== obg, GTPase Obg, Francisella tularensis [A0Q8K2] ==

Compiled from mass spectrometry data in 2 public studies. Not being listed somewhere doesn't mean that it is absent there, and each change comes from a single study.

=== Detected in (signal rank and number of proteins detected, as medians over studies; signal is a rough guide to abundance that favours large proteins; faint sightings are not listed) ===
  cultured cells: no. 410 of 1300 (1 study)

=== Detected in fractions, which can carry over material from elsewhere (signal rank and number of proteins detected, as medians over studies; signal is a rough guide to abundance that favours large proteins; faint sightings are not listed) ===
  cultured cells, membranes: no. 270 of 1100 (1 study)

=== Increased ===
  lpxD1 null mutant vs wild type, both at 18 °C [membrane-enriched fraction of Francisella tularensis subsp. novicida U112 cultures]: 1.7-fold (n=3)